## KANK2 (KN motif and ankyrin repeat domains 2), Sus scrofa

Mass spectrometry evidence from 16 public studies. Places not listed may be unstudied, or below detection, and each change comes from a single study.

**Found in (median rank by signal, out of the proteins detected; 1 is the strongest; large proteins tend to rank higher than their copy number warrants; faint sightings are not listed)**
* artery — no. 130 of 2100 (1 study)
* lung — no. 440 of 2800 (2 studies, 200 to 690)
* lung lower lobe — no. 570 of 3200 (1 study)
* lung upper lobe — no. 590 of 2900 (1 study)
* lung — no. 860 of 4200 (2 studies, 550 to 1200)
* endometrium — no. 1200 of 5100 (1 study)
* glomerulus — no. 670 of 1400 (1 study)
* airway leukocytes — no. 1100 of 2400 (1 study)
* small intestine submucosa — no. 890 of 1300 (1 study)
* longissimus dorsi muscle — no. 1900 of 5100 (1 study)
* liver — no. 2100 of 5600 (1 study)
* anterior pituitary cells — no. 2300 of 6400 (1 study)
* pancreas — no. 3500 of 6500 (2 studies)
* pancreatic ductal organoids — no. 4900 of 8300 (1 study)

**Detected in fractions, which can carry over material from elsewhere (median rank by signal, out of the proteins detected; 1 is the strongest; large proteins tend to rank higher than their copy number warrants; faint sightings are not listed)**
* artery, decellularized extracellular matrix — no. 140 of 2400 (1 study)

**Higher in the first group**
* Duchenne muscular dystrophy model (DMD exon 52 deletion) vs wild type — skeletal muscle (tibialis cranialis) of 3.5-month-old pigs — 1.6x (n=3)

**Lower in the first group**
* 6 months vs 0 months old, large-body Lijiang pigs — longissimus dorsi muscle of large-body Lijiang pigs — 1.9x (n=3)
* 6 months vs 0 months old, small-body Lijiang pigs — longissimus dorsi muscle of small-body Lijiang pigs — 2.1x (n=3)